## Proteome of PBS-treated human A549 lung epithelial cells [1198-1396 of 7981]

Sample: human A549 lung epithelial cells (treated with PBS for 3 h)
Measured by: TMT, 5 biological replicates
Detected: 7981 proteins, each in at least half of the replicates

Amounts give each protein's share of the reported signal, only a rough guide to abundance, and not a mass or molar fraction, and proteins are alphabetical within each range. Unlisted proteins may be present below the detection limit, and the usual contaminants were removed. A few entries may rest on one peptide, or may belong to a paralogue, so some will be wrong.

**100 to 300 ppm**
Gene	Protein name
A2A2J0	
A7MD51	
A8K4V8	
A8K6N8	
AIP	AH receptor-interacting protein
AK4	Adenylate kinase 4, mitochondrial
AKAP8	A-kinase anchor protein 8
APP	Amyloid-beta precursor protein
ARPC5	Actin-related protein 2/3 complex subunit 5
ASCC3	Activating signal cointegrator 1 complex subunit 3
ATAD2	ATPase family AAA domain-containing protein 2
ATAD3A	ATPase family AAA domain-containing protein 3A
ATP6V1C1	V-type proton ATPase subunit C 1
B2R4E2	
B2R9N5	
B2RAJ5	
B2RMU9	
B3KPU1	
B3KXL4	
B7Z888	
BAG6	Large proline-rich protein BAG6
BAZ1A	Bromodomain adjacent to zinc finger domain protein 1A
BCL9L	B-cell CLL/lymphoma 9-like protein
BRD8	Bromodomain-containing protein 8
BSG	Basigin
BTF3	Transcription factor BTF3
CA2	Carbonic anhydrase 2
CAP2	Adenylyl cyclase-associated protein 2
CAPN2	Calpain-2 catalytic subunit
CAVIN1	Caveolae-associated protein 1
CC2D1A	Coiled-coil and C2 domain-containing protein 1A
CCDC88A	Girdin
CDH2	Cadherin-2
CHD1	Chromodomain-helicase-DNA-binding protein 1
CHMP2B	Charged multivesicular body protein 2b
CHMP4B	Charged multivesicular body protein 4b
CLIC4	Chloride intracellular channel protein 4
CLTA	Clathrin light chain A
COPE	Coatomer subunit epsilon
COPS5	COP9 signalosome complex subunit 5
CPD	Carboxypeptidase D
CRYBG1	Beta/gamma crystallin domain-containing protein 1
CSNK2B	Casein kinase II subunit beta
CSRP1	Cysteine and glycine-rich protein 1
CSTF3	Cleavage stimulation factor subunit 3
D3DTX6	
DDX41	Probable ATP-dependent RNA helicase DDX41
DDX50	ATP-dependent RNA helicase DDX50
DENND4C	DENN domain-containing protein 4C
DHX37	Probable ATP-dependent RNA helicase DHX37
DKC1	H/ACA ribonucleoprotein complex subunit DKC1
DNAJB11	DnaJ homolog subfamily B member 11
EGFR	Epidermal growth factor receptor
EIF2AK2	Interferon-induced, double-stranded RNA-activated protein kinase
EIF3M	Eukaryotic translation initiation factor 3 subunit M
EIF4H	Eukaryotic translation initiation factor 4H
ELAC2	Zinc phosphodiesterase ELAC protein 2
ENAH	Protein enabled homolog
ERCC6L	DNA excision repair protein ERCC-6-like
ERI1	3'-5' exoribonuclease 1
EVPL	Envoplakin
FAM114A2	Protein FAM114A2
FKBP3	Peptidyl-prolyl cis-trans isomerase FKBP3
FLII	Protein flightless-1 homolog
FLOT2	Flotillin-2
FXR2	RNA-binding protein FXR2
GAK	Cyclin-G-associated kinase
GATAD2B	Transcriptional repressor p66-beta
GGA1	ADP-ribosylation factor-binding protein GGA1
GOPC	Golgi-associated PDZ and coiled-coil motif-containing protein
GPATCH4	G patch domain-containing protein 4
GPATCH8	G patch domain-containing protein 8
HLTF	Helicase-like transcription factor
HMGN5	High mobility group nucleosome-binding domain-containing protein 5
HNRNPA0	Heterogeneous nuclear ribonucleoprotein A0
hsa:10428	
hsa:23307	
hsa:254102	
hsa:55100	
hsa:55148	
hsa:81892	
IDH3B	Isocitrate dehydrogenase [NAD] subunit beta, mitochondrial
IFT74	Intraflagellar transport protein 74 homolog
IKBKG	NF-kappa-B essential modulator
ITPRID2	Protein ITPRID2
IWS1	Protein IWS1 homolog
JUP	Junction plakoglobin
KDM1A	Lysine-specific histone demethylase 1A
KIF2C	Kinesin-like protein KIF2C
KNOP1	Lysine-rich nucleolar protein 1
KRR1	KRR1 small subunit processome component homolog
LSM2	U6 snRNA-associated Sm-like protein LSm2
LYPLA2	Acyl-protein thioesterase 2
MESD	LRP chaperone MESD
METAP1	Methionine aminopeptidase 1
MRPL37	Large ribosomal subunit protein mL37
MTPN	Myotrophin
MYO1C	Unconventional myosin-Ic
MYO1E	Unconventional myosin-Ie
NANS	N-acetylneuraminate-9-phosphate synthase
NAPA	Alpha-soluble NSF attachment protein
NBN	Nibrin
NCKAP1	Nck-associated protein 1
NDUFS3	NADH dehydrogenase [ubiquinone] iron-sulfur protein 3, mitochondrial
NELFE	Negative elongation factor E
NFS1	Cysteine desulfurase
NIBAN1	Protein Niban 1
NIFK	MKI67 FHA domain-interacting nucleolar phosphoprotein
NNT	NAD(P) transhydrogenase, mitochondrial
NOC2L	Nucleolar complex protein 2 homolog
NPC2	NPC intracellular cholesterol transporter 2
NPLOC4	Nuclear protein localization protein 4 homolog
NUCKS1	Nuclear ubiquitous casein and cyclin-dependent kinase substrate 1
NUP155	Nuclear pore complex protein Nup155
NUP62	Nuclear pore glycoprotein p62
NUP88	Nuclear pore complex protein Nup88
NUTF2	Nuclear transport factor 2
OCIAD1	OCIA domain-containing protein 1
OPTN	Optineurin
OSBP	Oxysterol-binding protein 1
OTUB1	Ubiquitin thioesterase OTUB1
PALS1	Protein PALS1
PAPOLA	Poly(A) polymerase alpha
PBDC1	Protein PBDC1
PDCD5	Programmed cell death protein 5
PEPD	Xaa-Pro dipeptidase
PFDN2	Prefoldin subunit 2
PHF6	PHD finger protein 6
PLEKHA5	Pleckstrin homology domain-containing family A member 5
PPIE	Peptidyl-prolyl cis-trans isomerase E
PPIL4	Peptidyl-prolyl cis-trans isomerase-like 4
PPL	Periplakin
PPP1R18	Phostensin
PPP3R1	Calcineurin subunit B type 1
PPP4R3A	Serine/threonine-protein phosphatase 4 regulatory subunit 3A
PRPS1	Ribose-phosphate pyrophosphokinase 1
PRRC1	Protein PRRC1
PRRC2B	Protein PRRC2B
PSAP	Prosaposin
PSMB3	Proteasome subunit beta type-3
PSMD6	26S proteasome non-ATPase regulatory subunit 6
PTMA	Prothymosin alpha
RAB10	Ras-related protein Rab-10
RAB7A	Ras-related protein Rab-7a
RACGAP1	Rac GTPase-activating protein 1
RANBP3	Ran-binding protein 3
RAP1GDS1	Rap1 GTPase-GDP dissociation stimulator 1
RFC1	Replication factor C subunit 1
RFC2	Replication factor C subunit 2
RPL14	Large ribosomal subunit protein eL14
RPL34	Large ribosomal subunit protein eL34
RPN2	Dolichyl-diphosphooligosaccharide--protein glycosyltransferase subunit 2
RPS14	Small ribosomal subunit protein uS11
RPS15A	Small ribosomal subunit protein uS8
RPS6KA3	Ribosomal protein S6 kinase alpha-3
RRS1	Ribosome biogenesis regulatory protein homolog
RTN4	Reticulon-4
SARS2	Serine--tRNA ligase, mitochondrial
SDF4	45 kDa calcium-binding protein
SEC24C	Protein transport protein Sec24C
SFSWAP	Splicing factor, suppressor of white-apricot homolog
SH2D4A	SH2 domain-containing protein 4A
SHCBP1	SHC SH2 domain-binding protein 1
SKIC3	Superkiller complex protein 3
SMS	Spermine synthase
SNAP23	Synaptosomal-associated protein 23
SNX5	Sorting nexin-5
SRC	Proto-oncogene tyrosine-protein kinase Src
SRSF9	Serine/arginine-rich splicing factor 9
STUB1	E3 ubiquitin-protein ligase CHIP
STXBP4	Syntaxin-binding protein 4
SYMPK	Symplekin
TAOK1	Serine/threonine-protein kinase TAO1
TATDN1	Deoxyribonuclease TATDN1
TCEAL4	Transcription elongation factor A protein-like 4
TIMM10	Mitochondrial import inner membrane translocase subunit Tim10
TIMM50	Mitochondrial import inner membrane translocase subunit TIM50
TOMM34	Mitochondrial import receptor subunit TOM34
TOMM40	Mitochondrial import receptor subunit TOM40 homolog
TPD52	Tumor protein D52
TRIM16	Tripartite motif-containing protein 16
TRIP10	Cdc42-interacting protein 4
TRMT5	tRNA (guanine(37)-N(1))-methyltransferase
TRMT6	tRNA (adenine(58)-N(1))-methyltransferase non-catalytic subunit TRM6
TSFM	Elongation factor Ts, mitochondrial
TSNAX	Translin-associated protein X
TUBA4A	Tubulin alpha-4A chain
TUBB3	Tubulin beta-3 chain
UBE2C	Ubiquitin-conjugating enzyme E2 C
VDAC3	Non-selective voltage-gated ion channel VDAC3
VPS13C	Intermembrane lipid transfer protein VPS13C
WDR12	Ribosome biogenesis protein WDR12
WDR3	WD repeat-containing protein 3
WTAP	Pre-mRNA-splicing regulator WTAP
XPO5	Exportin-5
YWHAG	14-3-3 protein gamma
ZC3H4	Zinc finger CCCH domain-containing protein 4
ZMYND8	MYND-type zinc finger-containing chromatin reader ZMYND8
ZNF281	Zinc finger protein 281